Title: Mus musculus Ankrd28 Serine/threonine-protein phosphatase 6 regulatory ankyrin repeat subunit A

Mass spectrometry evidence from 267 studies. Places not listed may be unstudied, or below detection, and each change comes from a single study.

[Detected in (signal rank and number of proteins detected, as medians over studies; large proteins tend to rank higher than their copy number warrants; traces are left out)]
- B cells: no. 820 of 7500 (1 study)
- primary neurons: no. 1200 of 9200 (1 study)
- iKras PDAC cells: no. 1000 of 5100 (1 study)
- MH22a cells: no. 1500 of 6300 (1 study)
- cortical neurons (Mus musculus with West Nile virus): no. 1300 of 4800 (1 study)
- NSC-34 cells: no. 1600 of 6300 (1 study)
- ML-1 cells: no. 1700 of 7000 (1 study)
- immortalized macrophages: no. 1500 of 4900 (1 study)
- blood progenitor cells: no. 2100 of 8300 (1 study)
- retinal progenitor cells: no. 1600 of 4700 (1 study)
- bone marrow inflammatory monocytes: no. 2000 of 6700 (1 study)
- B16-F10 cells: no. 2200 of 7400 (1 study)
- cortical astrocytes: no. 2100 of 6500 (1 study)
- MIN6 cells: no. 2400 of 8300 (1 study)
- N9 microglia: no. 2200 of 6300 (1 study)
- LLC cells: no. 2100 of 5500 (1 study)
- reticulocytes: no. 1300 of 1900 (1 study)
- Ba/F3 cells: no. 2300 of 5300 (2 studies, 2200 to 2400)
- muscle: no. 1900 of 3500 (1 study)
- cortical neurons: no. 2500 of 6000 (5 studies, 1700 to 4200)
- somites: no. 2800 of 7500 (1 study)
- adipose tissue: no. 2600 of 6500 (1 study)
- posterior presomitic mesoderm: no. 2800 of 7400 (1 study)
- testis: no. 2700 of 6600 (6 studies, 2100 to 3100)
- E0771 cells: no. 2700 of 6000 (1 study)
- quadriceps muscle: no. 2400 of 4700 (2 studies, 1800 to 2900)
- pancreatic islets: no. 2900 of 7200 (2 studies, 2800 to 3100)
- striatum: no. 2800 of 6500 (5 studies, 2000 to 4500)
- anterior presomitic mesoderm: no. 3000 of 7500 (1 study)
- lymph node T cells: no. 2900 of 7000 (1 study)
- embryo head: no. 3000 of 7400 (1 study)
- colon epithelial cells: no. 3000 of 7300 (2 studies, 2500 to 3600)
- hypothalamus: no. 2900 of 6700 (2 studies, 1800 to 4100)
- gastruloids: no. 2600 of 5000 (1 study)
- Th2 cells: no. 3100 of 7200 (2 studies, 2900 to 3300)
- colon (Mus musculus with Citrobacter rodentium): no. 2500 of 4700 (1 study)
- prefrontal cortex: no. 2900 of 6200 (3 studies, 2100 to 3100)
- bone marrow neutrophils: no. 2400 of 4200 (1 study)
- embryonic stem cells: no. 2700 of 5000 (17 studies, middle half 2200 to 2900)
- lung adenocarcinoma cells: no. 2900 of 5500 (1 study)
- B16 cells: no. 2900 of 5600 (1 study)
- glomeruli: no. 3800 of 9700 (1 study)
- primary myoblasts: no. 3000 of 6000 (1 study)
- cortical cultures (Mus musculus with Human alphaherpesvirus 1): no. 2500 of 4100 (1 study)
- head: no. 3000 of 5800 (1 study)
- AML cells: no. 3000 of 5600 (1 study)
- embryo: no. 3000 of 5700 (1 study)
- fetal liver HSPCs: no. 2400 of 3800 (1 study)
- midbrain: no. 2800 of 5100 (1 study)
- activated B cells: no. 3500 of 7800 (2 studies, 3000 to 4000)
- Th17 cells: no. 3100 of 6000 (1 study)
- AML12 cells: no. 3000 of 5600 (2 studies, 2200 to 3800)
- lung neutrophils: no. 2500 of 4000 (2 studies, 2400 to 2700)
- heart left ventricle: no. 2900 of 5100 (1 study)
- thalamus: no. 3900 of 8800 (1 study)
- hippocampus: no. 3100 of 5500 (17 studies, middle half 2700 to 3800)
- pluripotent stem cells: no. 3500 of 7000 (1 study)
- embryonic cerebral cortex: no. 3300 of 6200 (2 studies, 2500 to 4100)
- liver: no. 3200 of 5900 (41 studies, middle half 2500 to 3800)
- dentate gyrus: no. 2900 of 4700 (1 study)
- cerebral cortex: no. 3400 of 6600 (7 studies, 1600 to 4900)
- small intestine: no. 3500 of 6900 (1 study)
- retina: no. 3400 of 6500 (2 studies, 3100 to 3800)
- right ventricle: no. 3000 of 5100 (1 study)
- kidney medullary cells: no. 2800 of 4200 (1 study)
- immortalized bone marrow-derived macrophages: no. 3100 of 5100 (1 study)
- NIH-3T3 cells: no. 3500 of 6800 (2 studies, 2600 to 4500)
- forearm bone: no. 3400 of 6400 (1 study)
- T cells: no. 3700 of 7400 (1 study)
- intestinal epithelial cells: no. 3800 of 7300 (1 study)
- LM3 cells: no. 3400 of 5800 (1 study)
- cerebellum: no. 3400 of 6000 (2 studies, 2900 to 4000)
- cortical cultures: no. 2900 of 4200 (1 study)
- hepatoma cells: no. 4100 of 8600 (1 study)
- femur: no. 3500 of 6200 (1 study)
- mIMCD-3 cells: no. 3200 of 5100 (2 studies, 2700 to 3600)
- hippocampal neurons: no. 3800 of 7300 (2 studies, 3600 to 4000)
- small cell lung cancer cells: no. 3400 of 5700 (1 study)
- heart: no. 3200 of 5200 (6 studies, 2200 to 4900)
- left ventricle: no. 3200 of 5100 (2 studies, 3100 to 3300)
- CGR8 cells: no. 3500 of 6000 (1 study)
- cytotoxic T cells: no. 3700 of 6800 (3 studies, 3100 to 4200)
- Hepa 1-6 cells: no. 4000 of 7800 (1 study)
- C2C12 cells: no. 3800 of 7200 (1 study)
- round spermatids: no. 3600 of 6100 (2 studies, 3500 to 3600)
- hematopoietic progenitor cells: no. 3700 of 6600 (1 study)
- lung: no. 3700 of 6600 (7 studies, 2400 to 6300)
- right atrium: no. 3400 of 5500 (1 study)
- CD8+ T cells: no. 3800 of 6900 (6 studies, 2700 to 4900)
- lung fibroblasts: no. 3900 of 7100 (1 study)
- brain: no. 3600 of 6000 (21 studies, middle half 2600 to 3900)
- left atrium: no. 3400 of 5500 (1 study)
- soleus muscle: no. 3300 of 5100 (2 studies, 3200 to 3400)
- kidney: no. 3500 of 5800 (12 studies, middle half 2900 to 4100)
- spermatocytes: no. 3900 of 7000 (1 study)
- hepatocytes: no. 4100 of 7700 (2 studies, 3500 to 4800)
- spinal cord neural stem cells: no. 3500 of 5400 (1 study)
- Hoxb8 progenitor cells: no. 3300 of 4800 (1 study)
- ovary: no. 4300 of 7900 (1 study)
- kidney glomerulus: no. 4500 of 8800 (1 study)
- embryonic fibroblasts: no. 4000 of 6900 (12 studies, middle half 3400 to 4600)
- bEnd.3 cells: no. 3600 of 5600 (1 study)
- muscle stem cells: no. 4100 of 6900 (1 study)
- colon: no. 4700 of 8800 (3 studies, 2000 to 6200)
- liver sinusoidal endothelial cells: no. 4000 of 6500 (1 study)
- IMG microglial cells: no. 4500 of 8100 (1 study)
- CD4+ T cells: no. 4200 of 7100 (5 studies, 3100 to 5300)
- spermatogonia: no. 4300 of 7300 (1 study)
- neocortex: no. 3600 of 5100 (1 study)
- pancreas: no. 4400 of 7400 (2 studies, 4200 to 4600)
- BV-2 cells: no. 4000 of 6200 (3 studies, 2800 to 4800)
- thymus: no. 4500 of 7900 (2 studies, 3800 to 5200)
- brown adipose tissue: no. 4000 of 6000 (3 studies, 2400 to 5400)
- kidney tubules: no. 4400 of 6600 (1 study)
- bone marrow-derived macrophages: no. 4500 of 7000 (2 studies, 3900 to 5200)
- podocytes: no. 4700 of 7400 (1 study)
- Neuro-2a cells: no. 4700 of 7200 (2 studies, 4200 to 5200)
- spinal cord stem cell cultures: no. 4900 of 7700 (1 study)
- stomach: no. 5100 of 8000 (2 studies, 4900 to 5300)
- pancreatic cancer cells: no. 4900 of 7100 (1 study)
- spleen: no. 5500 of 8600 (3 studies, 5200 to 5500)
- fibroblasts: no. 5300 of 7900 (1 study)
- spinal cord macrophages: no. 5500 of 8400 (1 study)

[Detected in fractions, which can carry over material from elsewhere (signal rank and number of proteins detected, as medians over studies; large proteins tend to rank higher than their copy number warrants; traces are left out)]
- brain endothelial cells, extracellular vesicles: no. 640 of 4900 (1 study)
- cerebral cortex, cytosol: no. 2000 of 8200 (1 study)
- bone marrow, cytoplasm: no. 1900 of 7300 (1 study)
- hippocampus, cytosol: no. 2200 of 7800 (1 study)

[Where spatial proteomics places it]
- cytosol: E14TG2a cells
- cytoplasm: liver

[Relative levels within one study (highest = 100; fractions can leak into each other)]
- fractions of neural stem cells: cytosol 100, whole 59, nucleus 12
- frontal cortex 100, olfactory bulb 88, hippocampus 88, striatum 80, down to cerebellum 46

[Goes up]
- primary B cells from mouse lymph nodes, activated in culture | LPS + IL-4 stimulation vs naive | 6.3× (n=3)
- primary B cells from mouse lymph nodes | activated vs naive | 2.3× (n=3)
- CD19+ B cells sorted from lymph nodes of adult C57BL/6 mice | LPS and IL-4 (24 h) vs naive | 3.7× (n=3)
- B cells purified from lymph nodes of adult C57BL/6 mice | anti-CD40 (40 h) vs naive | 7.5× (n=3)
- B cells purified from lymph nodes of adult C57BL/6 mice | anti-CD40 + IL-4 (40 h) vs naive | 17× (n=3)
- B cells purified from lymph nodes of adult C57BL/6 mice | anti-IgM (40 h) vs naive | 16× (n=3)
- B cells purified from lymph nodes of adult C57BL/6 mice | anti-IgM + anti-CD40 (40 h) vs naive | 17× (n=3); this study has 2 more such comparisons
- CD8+ T cells from wild-type mice | CD3/CD28 stimulation for 48 h vs not stimulated, Foxk1 knockout | 2× (n=4)
- mouse kidney medullary (KM) cells | ethanol vs untreated, in wild-type cells | 2.2× (n=3)
- cytoplasmic fraction of livers from 3-month-old C57BL/6 mice | hepatocyte-specific Atg7 knockout vs control | 2.1×
- allograft tumors of mouse melanoma cells grown in C57BL/6 mice | Ndufs4 knockout vs non-targeting control | 1.3× (n=4)

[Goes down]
- secreted proteins in concentrated culture supernatant of mouse 9091 pancreatic cancer cells | trametinib plus nintedanib (3 days) vs untreated | 2× (n=3)
- splenic follicular B cells from mice, sorted and activated in culture with anti-IgM and IL-4 for 24 h | Myc knockout vs control | 1.7× (n=3)
- EpCAM+ colonic epithelial cells sorted from distal colon of C57BL/6 mice | wild-type C. rodentium-attached cells (6 dpi) vs uninfected | 1.4× (n=3)
- EpCAM+ colonic epithelial cells sorted from distal colon of C57BL/6 mice | CRM12 C. rodentium-attached cells (6 dpi) vs uninfected | 1.4× (n=3)
- mouse embryonic fibroblasts and early iPSC colonies during reprogramming with Yamanaka factors | CYLD-deficient vs wild-type, day 4 of reprogramming | 1.6× (n=3)
- immortalized mouse embryonic fibroblasts | Clpp knockout vs control, both with non-targeting siRNA | quantified only in control (n=3)
- immortalized mouse embryonic fibroblasts | Lonp1 siRNA knockdown (48 h) vs non-targeting siRNA | quantified only in control (n=3)
- mouse embryonic stem cell-derived gastruloids | 72 h vs 0 h | 1.7× (n=3)
- mouse embryonic stem cell-derived gastruloids | 96 h vs 0 h | 1.5× (n=3)
- immortalized bone-marrow-derived macrophages from mice | Pam3CSK4 priming then transfected lipid IVa vs untreated | quantified only in Untreated (n=3)
- immortalized mouse macrophages (wild type) | LPS (6 h) vs untreated | 3.4× (n=3)
- immortalized mouse macrophages (wild type) | LPS (24 h) vs untreated | 2.9× (n=3)
- immortalized mouse macrophages with CRISPR MARCKS knockout | LPS (6 h) vs untreated, in MARCKS knockout cells | 4× (n=3)
- immortalized mouse macrophages with CRISPR MARCKS knockout | LPS (24 h) vs untreated, in MARCKS knockout cells | 4.1× (n=3)
- leukemia stem cell-enriched GFP+Kit+ bone marrow cells from mice transplanted with LSK cells transduced with an oncogene | AML1-ETO-driven vs MLL-AF9-driven leukemia | 4.1× (n=4)
- NIH3T3 mouse fibroblast stable clones expressing human Erk1 | day 3 vs day 1 after plating, Erk1 R84H | 2.1× (n=3)
- sorted male germ cells from mouse testis | zygotene vs leptotene spermatocytes | 1.6× (n=3)

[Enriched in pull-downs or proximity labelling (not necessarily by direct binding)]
- microcystin-LR bead pull-downs from mouse embryonic fibroblasts | microcystin-LR beads vs empty beads, double knockout cells | 4.4× (n=3)

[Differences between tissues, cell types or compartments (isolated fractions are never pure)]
- Mus musculus | cerebellum vs frontal cortex | 2.2× lower (n=8)
- Mus musculus nuclear extract | kidney vs liver, ZT4 | 2× lower (n=3)
- Mus musculus nuclear extract | lung vs liver, ZT7 | 2× lower (n=3)
- Mus musculus nuclear extract | lung vs liver, ZT10 | 1.9× lower (n=3)
- mouse neural stem cells | nucleus vs whole cell input | 4.5× lower (n=4)
- mouse neural stem cells | nucleus vs cytosol | 8.2× lower (n=4)

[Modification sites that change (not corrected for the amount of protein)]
- S1011 phosphorylation (Q505D1): ULK1/ULK2 double knockout mouse embryonic fibroblasts | HBSS starvation (1 h) vs fed DMEM, in ULK1-re-expressing cells | 1.6× lower (n=5)
- T1009 phosphorylation (O15084): Erk1-knockout, Erk2-null mouse embryonic stem cells expressing analogue-sensitive Erk2 Q103A and inducible cRAF-ErT2 | 4OHT induction of cRAF-ErT2 (2 h) vs non-induced, both with DMSO | 1.3× higher (n=3)